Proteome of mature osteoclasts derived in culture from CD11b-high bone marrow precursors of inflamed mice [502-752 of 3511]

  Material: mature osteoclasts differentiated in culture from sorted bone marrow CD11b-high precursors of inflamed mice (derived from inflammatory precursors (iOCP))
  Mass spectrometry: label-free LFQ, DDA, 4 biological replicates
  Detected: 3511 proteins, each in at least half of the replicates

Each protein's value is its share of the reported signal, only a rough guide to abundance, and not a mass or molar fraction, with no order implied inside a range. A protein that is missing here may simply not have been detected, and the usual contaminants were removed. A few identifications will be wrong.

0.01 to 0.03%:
  Aars1 (Alanine--tRNA ligase, cytoplasmic) [Q8BGQ7]
  Acly (ATP-citrate synthase) [Q91V92]
  Acsl1 (Long-chain-fatty-acid--CoA ligase 1) [P41216]
  Actr1a (Alpha-centractin) [P61164]
  Adss1 (Adenylosuccinate synthetase isozyme 1) [P28650]
  Afg3l2 (Mitochondrial inner membrane m-AAA protease component AFG3L2) [Q8JZQ2]
  Ahcy (Adenosylhomocysteinase) [P50247]
  Ahsa1 (Activator of 90 kDa heat shock protein ATPase homolog 1) [Q8BK64]
  Aimp1 (Aminoacyl tRNA synthase complex-interacting multifunctional protein 1) [P31230]
  Aldh18a1 (Delta-1-pyrroline-5-carboxylate synthase) [Q9Z110]
  Aldh4a1 (Delta-1-pyrroline-5-carboxylate dehydrogenase, mitochondrial) [Q8CHT0]
  Aldh9a1 (4-trimethylaminobutyraldehyde dehydrogenase) [Q9JLJ2]
  Anpep (Aminopeptidase N) [P97449]
  Anxa7 (Annexin A7) [Q07076]
  Ap2b1 (AP-2 complex subunit beta) [Q9DBG3]
  Apobr (Apolipoprotein B receptor) [Q8VBT6]
  Aprt (Adenine phosphoribosyltransferase) [P08030]
  Asph (Aspartyl/asparaginyl beta-hydroxylase) [Q8BSY0]
  Atp6ap1 (V-type proton ATPase subunit S1) [Q9R1Q9]
  Atp6v0a1 (V-type proton ATPase 116 kDa subunit a 1) [Q9Z1G4]
  Basp1 (Brain acid soluble protein 1) [Q91XV3]
  Bclaf1 (Bcl-2-associated transcription factor 1) [Q8K019]
  Cacybp (Calcyclin-binding protein) [Q9CXW3]
  Capn2 (Calpain-2 catalytic subunit) [O08529]
  Caprin1 (Caprin-1) [Q60865]
  Cast (Calpastatin) [P51125]
  Cdc37 (Hsp90 co-chaperone Cdc37) [Q61081]
  Chd4 (Chromodomain-helicase-DNA-binding protein 4) [Q6PDQ2]
  Clcn7 (H(+)/Cl(-) exchange transporter 7) [O70496]
  Clpx (ATP-dependent clpX-like chaperone, mitochondrial) [Q9JHS4]
  Cluh (Clustered mitochondria protein homolog) [Q5SW19]
  Cnbp (CCHC-type zinc finger nucleic acid binding protein) [P53996]
  Copb1 (Coatomer subunit beta) [Q9JIF7]
  Copg1 (Coatomer subunit gamma-1) [Q9QZE5]
  Coq8a (Atypical kinase COQ8A, mitochondrial) [Q60936]
  Coro1b (Coronin-1B) [Q9WUM3]
  Cotl1 (Coactosin-like protein) [Q9CQI6]
  Cox6a1 (Cytochrome c oxidase subunit 6A1, mitochondrial) [P43024]
  Cpt1a (Carnitine O-palmitoyltransferase 1, liver isoform) [P97742]
  Ctss (Cathepsin S) [O70370]
  Cttn (Src substrate cortactin) [Q60598]
  Cyb5a (Cytochrome b5) [P56395]
  Cyfip1 (Cytoplasmic FMR1-interacting protein 1) [Q7TMB8]
  Cyrib (CYFIP-related Rac1 interactor B) [Q921M7]
  Dbi (Acyl-CoA-binding protein) [P31786]
  Ddb1 (DNA damage-binding protein 1) [Q3U1J4]
  Ddost (Dolichyl-diphosphooligosaccharide--protein glycosyltransferase 48 kDa subunit) [O54734]
  Dkc1 (H/ACA ribonucleoprotein complex subunit DKC1) [Q9ESX5]
  Dnaja1 (DnaJ homolog subfamily A member 1) [P63037]
  Dnajb11 (DnaJ homolog subfamily B member 11) [Q99KV1]
  Dop1a (Protein DOP1A) [Q8BL99]
  Dpysl2 (Dihydropyrimidinase-related protein 2) [O08553]
  Echs1 (Enoyl-CoA hydratase, mitochondrial) [Q8BH95]
  Eea1 (Early endosome antigen 1) [Q8BL66]
  Eftud2 (116 kDa U5 small nuclear ribonucleoprotein component) [O08810]
  Ehd4 (EH domain-containing protein 4) [Q9EQP2]
  Eif3c (Eukaryotic translation initiation factor 3 subunit C) [Q8R1B4]
  Eif3d (Eukaryotic translation initiation factor 3 subunit D) [O70194]
  Eif3e (Eukaryotic translation initiation factor 3 subunit E) [P60229]
  Eif3g (Eukaryotic translation initiation factor 3 subunit G) [Q9Z1D1]
  Eif3h (Eukaryotic translation initiation factor 3 subunit H) [Q91WK2]
  Eif3i (Eukaryotic translation initiation factor 3 subunit I) [Q9QZD9]
  Eif3l (Eukaryotic translation initiation factor 3 subunit L) [Q8QZY1]
  Eif4a3 (Eukaryotic initiation factor 4A-III) [Q91VC3]
  Eif4h (Eukaryotic translation initiation factor 4H) [Q9WUK2]
  Eif6 (Eukaryotic translation initiation factor 6) [O55135]
  Erh (Enhancer of rudimentary homolog) [P84089]
  Erlin2 (Erlin-2) [Q8BFZ9]
  Ermp1 (Endoplasmic reticulum metallopeptidase 1) [Q3UVK0]
  Esyt1 (Extended synaptotagmin-1) [Q3U7R1]
  FAM120A (Constitutive coactivator of PPAR-gamma-like protein 1) [Q6A0A9]
  Farsa (Phenylalanine--tRNA ligase alpha subunit) [Q8C0C7]
  Flnb (Filamin-B) [Q80X90]
  G6pdx (Glucose-6-phosphate 1-dehydrogenase X) [Q00612]
  Gart (Trifunctional purine biosynthetic protein adenosine-3) [Q64737]
  Gfm1 (Elongation factor G, mitochondrial) [Q8K0D5]
  Glb1 (Beta-galactosidase) [P23780]
  Glrx5 (Glutaredoxin-related protein 5, mitochondrial) [Q80Y14]
  Gls (Glutaminase kidney isoform, mitochondrial) [D3Z7P3]
  Gm2a (Ganglioside GM2 activator) [Q60648]
  Gmip (GEM-interacting protein) [Q6PGG2]
  Gnb2 (Guanine nucleotide-binding protein G(I)/G(S)/G(T) subunit beta-2) [P62880]
  Gpd2 (Glycerol-3-phosphate dehydrogenase, mitochondrial) [Q64521]
  Grn (Progranulin) [P28798]
  Gspt1 (Eukaryotic peptide chain release factor GTP-binding subunit ERF3A) [Q8R050]
  Gsr (Glutathione reductase, mitochondrial) [P47791]
  Gstp1/Gstp2 (Glutathione S-transferase P 1) [P19157]
  H2az2/H2az1 (Histone H2A.V) [Q3THW5]
  Hagh (Hydroxyacylglutathione hydrolase, mitochondrial) [Q99KB8]
  Hdac2 (Histone deacetylase 2) [P70288]
  Hdlbp (Vigilin) [Q8VDJ3]
  Hibadh (3-hydroxyisobutyrate dehydrogenase, mitochondrial) [Q99L13]
  Hint1 (Adenosine 5'-monophosphoramidase HINT1) [P70349]
  Hmgn2 (Non-histone chromosomal protein HMG-17) [P09602]
  Hnrnpa0 (Heterogeneous nuclear ribonucleoprotein A0) [Q9CX86]
  Hsd17b4 (Peroxisomal multifunctional enzyme type 2) [P51660]
  Iars1 (Isoleucine--tRNA ligase, cytoplasmic) [Q8BU30]
  Iars2 (Isoleucine--tRNA ligase, mitochondrial) [Q8BIJ6]
  Idh1 (Isocitrate dehydrogenase [NADP] cytoplasmic) [O88844]
  Ipo5 (Importin-5) [Q8BKC5]
  Itgam (Integrin alpha-M) [P05555]
  Itgb1 (Integrin beta-1) [P09055]
  Kars1 (Lysine--tRNA ligase) [Q99MN1]
  Kbtbd11 (Kelch repeat and BTB domain-containing protein 11) [Q8BNW9]
  Kgd4 (Alpha-ketoglutarate dehydrogenase component 4) [Q9CQX8]
  Kif5b (Kinesin-1 heavy chain) [Q61768]
  Ktn1 (Kinectin) [Q61595]
  Lap3 (Cytosol aminopeptidase) [Q9CPY7]
  Lars1 (Leucine--tRNA ligase, cytoplasmic) [Q8BMJ2]
  Lman1 (Protein ERGIC-53) [Q9D0F3]
  Lman2 (Vesicular integral-membrane protein VIP36) [Q9DBH5]
  Lmnb2 (Lamin-B2) [P21619]
  Lonp1 (Lon protease homolog, mitochondrial) [Q8CGK3]
  Lrrfip1 (Leucine-rich repeat flightless-interacting protein 1) [Q3UZ39]
  Manf (Mesencephalic astrocyte-derived neurotrophic factor) [Q9CXI5]
  Mapre1 (Microtubule-associated protein RP/EB family member 1) [Q61166]
  Mars1 (Methionine--tRNA ligase, cytoplasmic) [Q68FL6]
  Mogs (Mannosyl-oligosaccharide glucosidase) [Q80UM7]
  Mtdh (Protein LYRIC) [Q80WJ7]
  Mthfd1 (C-1-tetrahydrofolate synthase, cytoplasmic) [Q922D8]
  Mthfd1l (Monofunctional C1-tetrahydrofolate synthase, mitochondrial) [Q3V3R1]
  Myl12a (Myosin, light chain 12A, regulatory, non-sarcomeric) [Q6ZWQ9]
  Myo1c (Unconventional myosin-Ic) [Q9WTI7]
  Myo1g (Unconventional myosin-Ig) [Q5SUA5]
  Nap1l1 (Nucleosome assembly protein 1-like 1) [P28656]
  Nap1l4 (Nucleosome assembly protein 1-like 4) [Q78ZA7]
  Napa (Alpha-soluble NSF attachment protein) [Q9DB05]
  Nars1 (Asparagine--tRNA ligase, cytoplasmic) [Q8BP47]
  Nceh1 (Neutral cholesterol ester hydrolase 1) [Q8BLF1]
  Nckap1l (Nck-associated protein 1-like) [Q8K1X4]
  Ndufa13 (NADH dehydrogenase [ubiquinone] 1 alpha subcomplex subunit 13) [Q9ERS2]
  Ndufb10 (NADH dehydrogenase [ubiquinone] 1 beta subcomplex subunit 10) [Q9DCS9]
  Ndufb4 (NADH dehydrogenase [ubiquinone] 1 beta subcomplex subunit 4) [Q9CQC7]
  Ndufb9 (NADH dehydrogenase [ubiquinone] 1 beta subcomplex subunit 9) [Q9CQJ8]
  Ndufs2 (NADH dehydrogenase [ubiquinone] iron-sulfur protein 2, mitochondrial) [Q91WD5]
  Ndufs3 (NADH dehydrogenase [ubiquinone] iron-sulfur protein 3, mitochondrial) [Q9DCT2]
  Ndufv2 (NADH dehydrogenase [ubiquinone] flavoprotein 2, mitochondrial) [Q9D6J6]
  Nolc1 (Nucleolar and coiled-body phosphoprotein 1) [E9Q5C9]
  Nop58 (Nucleolar protein 58) [Q6DFW4]
  Nsfl1c (NSFL1 cofactor p47) [Q9CZ44]
  Ociad1 (OCIA domain-containing protein 1) [Q9CRD0]
  Opa1 (Dynamin-like GTPase OPA1, mitochondrial) [P58281]
  Ostf1 (Osteoclast-stimulating factor 1) [Q62422]
  Pak2 (Serine/threonine-protein kinase PAK 2) [Q8CIN4]
  Pebp1 (Phosphatidylethanolamine-binding protein 1) [P70296]
  Pgls (6-phosphogluconolactonase) [Q9CQ60]
  Pgrmc1 (Membrane-associated progesterone receptor component 1) [O55022]
  Pitrm1 (Presequence protease, mitochondrial) [Q8K411]
  Pnp (Purine nucleoside phosphorylase) [P23492]
  Pon3 (Serum paraoxonase/lactonase 3) [Q62087]
  Ppp2ca (Serine/threonine-protein phosphatase 2A catalytic subunit alpha isoform) [P63330]
  Prdx5 (Peroxiredoxin-5, mitochondrial) [P99029]
  Prdx6 (Peroxiredoxin-6) [O08709]
  Prep (Prolyl endopeptidase) [Q9QUR6]
  Psap (Prosaposin) [Q61207]
  Psma5 (Proteasome subunit alpha type-5) [Q9Z2U1]
  Psma6 (Proteasome subunit alpha type-6) [Q9QUM9]
  Psmb1 (Proteasome subunit beta type-1) [O09061]
  Psmb2 (Proteasome subunit beta type-2) [Q9R1P3]
  Psmb4 (Proteasome subunit beta type-4) [P99026]
  Psmc1 (26S proteasome regulatory subunit 4) [P62192]
  Psmc6 (26S proteasome regulatory subunit 10B) [P62334]
  Psmd11 (26S proteasome non-ATPase regulatory subunit 11) [Q8BG32]
  Psmd12 (26S proteasome non-ATPase regulatory subunit 12) [Q9D8W5]
  Psmd6 (26S proteasome non-ATPase regulatory subunit 6) [Q99JI4]
  Ptbp3 (Polypyrimidine tract-binding protein 3) [Q8BHD7]
  Ptpn12 (Tyrosine-protein phosphatase non-receptor type 12) [P35831]
  Ptprc (Receptor-type tyrosine-protein phosphatase C) [P06800]
  Qars1 (Glutamine--tRNA ligase) [Q8BML9]
  Rab11b/Rab11a (Ras-related protein Rab-11B) [P46638]
  Rab2a (Ras-related protein Rab-2A) [P53994]
  Raly (RNA-binding protein Raly) [Q64012]
  Ranbp1 (Ran-specific GTPase-activating protein) [P34022]
  Ranbp2 (E3 SUMO-protein ligase RanBP2) [Q9ERU9]
  Rars1 (Arginine--tRNA ligase, cytoplasmic) [Q9D0I9]
  Rbbp7 (Histone-binding protein RBBP7) [Q60973]
  Rcc2 (Protein RCC2) [Q8BK67]
  Rdx (Radixin) [P26043]
  Reep5 (Receptor expression-enhancing protein 5) [Q60870]
  Rhog (Rho-related GTP-binding protein RhoG) [P84096]
  Rnf213 (E3 ubiquitin-protein ligase RNF213) [E9Q555]
  Rnh1 (Ribonuclease inhibitor) [Q91VI7]
  Rpl13a (Large ribosomal subunit protein uL13) [P19253]
  Rpl22 (Large ribosomal subunit protein eL22) [P67984]
  Rpl35a (Large ribosomal subunit protein eL33) [O55142]
  Rpl38 (Large ribosomal subunit protein eL38) [Q9JJI8]
  Rps15 (Small ribosomal subunit protein uS19) [P62843]
  Rps21 (Small ribosomal subunit protein eS21) [Q9CQR2]
  Rps24 (Small ribosomal subunit protein eS24) [P62849]
  Rps27 (Small ribosomal subunit protein eS27) [Q6ZWU9]
  Rps28 (Small ribosomal subunit protein eS28) [P62858]
  Rsl1d1 (Ribosomal L1 domain-containing protein 1) [Q8BVY0]
  Rtcb (RNA-splicing ligase RtcB homolog) [Q99LF4]
  Safb (Scaffold attachment factor B1) [D3YXK2]
  Scp2 (Sterol carrier protein 2) [P32020]
  Sec61a1 (Protein transport protein Sec61 subunit alpha isoform 1) [P61620]
  Septin11 (Septin-11) [Q8C1B7]
  Septin9 (Septin-9) [Q80UG5]
  Sf3a1 (Splicing factor 3A subunit 1) [Q8K4Z5]
  Sf3b2 (Splicing factor 3B subunit 2) [Q3UJB0]
  Sfxn1 (Sideroflexin-1) [Q99JR1]
  Slc12a7 (Solute carrier family 12 member 7) [Q9WVL3]
  Slc1a5 (Neutral amino acid transporter B(0)) [P51912]
  Slc25a13 (Electrogenic aspartate/glutamate antiporter SLC25A13, mitochondrial) [Q9QXX4]
  Slc4a2 (Anion exchange protein 2) [P13808]
  Slc9b2 (Sodium/hydrogen exchanger 9B2) [Q5BKR2]
  Snap23 (Synaptosomal-associated protein 23) [O09044]
  Snrnp200 (U5 small nuclear ribonucleoprotein 200 kDa helicase) [Q6P4T2]
  Snrnp70 (U1 small nuclear ribonucleoprotein 70 kDa) [Q62376]
  Snrpd2 (Small nuclear ribonucleoprotein Sm D2) [P62317]
  Snrpd3 (Small nuclear ribonucleoprotein Sm D3) [P62320]
  Snx3 (Sorting nexin-3) [O70492]
  Spcs2 (Signal peptidase complex subunit 2) [Q9CYN2]
  Sqor (Sulfide:quinone oxidoreductase, mitochondrial) [Q9R112]
  Srsf1 (Serine/arginine-rich splicing factor 1) [Q6PDM2]
  Srsf6 (Serine/arginine-rich splicing factor 6) [Q3TWW8]
  Srsf7 (Serine/arginine-rich splicing factor 7) [Q8BL97]
  Ssb (Lupus La protein homolog) [P32067]
  Ssr4 (Translocon-associated protein subunit delta) [Q62186]
  St13 (Hsc70-interacting protein) [Q99L47]
  Stoml2 (Stomatin-like protein 2, mitochondrial) [Q99JB2]
  Stt3a (Dolichyl-diphosphooligosaccharide--protein glycosyltransferase subunit STT3A) [P46978]
  Sucla2 (Succinate--CoA ligase [ADP-forming] subunit beta, mitochondrial) [Q9Z2I9]
  Sun2 (SUN domain-containing protein 2) [Q8BJS4]
  Supt16h (FACT complex subunit SPT16) [Q920B9]
  Syne2 (Nesprin-2) [Q6ZWQ0]
  Tapbp (Tapasin) [Q9R233]
  Thrap3 (Thyroid hormone receptor-associated protein 3) [Q569Z6]
  Timm44 (Mitochondrial import inner membrane translocase subunit TIM44) [O35857]
  Tmed9 (Transmembrane emp24 domain-containing protein 9) [Q99KF1]
  Tmpo (Lamina-associated polypeptide 2, isoforms alpha/zeta) [Q61033]
  Tomm22 (Mitochondrial import receptor subunit TOM22 homolog) [Q9CPQ3]
  Tomm40 (Mitochondrial import receptor subunit TOM40 homolog) [Q9QYA2]
  Tomm70 (Mitochondrial import receptor subunit TOM70) [Q9CZW5]
  Top1 (DNA topoisomerase 1) [Q04750]
  Tpm1 (Tropomyosin alpha-1 chain) [P58771]
  Tpp1 (Tripeptidyl-peptidase 1) [O89023]
  Tpt1 (Translationally-controlled tumor protein) [P63028]
  Tra2b (Transformer-2 protein homolog beta) [P62996]
  Txnl1 (Thioredoxin-like protein 1) [Q8CDN6]
  U2af2 (Splicing factor U2AF 65 kDa subunit) [P26369]
  Ubap2l (Ubiquitin-associated protein 2-like) [Q80X50]
  Ube2l3 (Ubiquitin-conjugating enzyme E2 L3) [P68037]
  Uqcr10 (Cytochrome b-c1 complex subunit 9) [Q8R1I1]
  Uqcrfs1 (Cytochrome b-c1 complex subunit Rieske, mitochondrial) [Q9CR68]
  Uqcrh (Cytochrome b-c1 complex subunit 6, mitochondrial) [P99028]
  Uso1 (General vesicular transport factor p115) [Q9Z1Z0]
  Usp5 (Ubiquitin carboxyl-terminal hydrolase 5) [P56399]
  Vasp (Vasodilator-stimulated phosphoprotein) [P70460]
  Vwa5a (von Willebrand factor A domain-containing protein 5A) [Q99KC8]
  Ywhaq (14-3-3 protein theta) [P68254]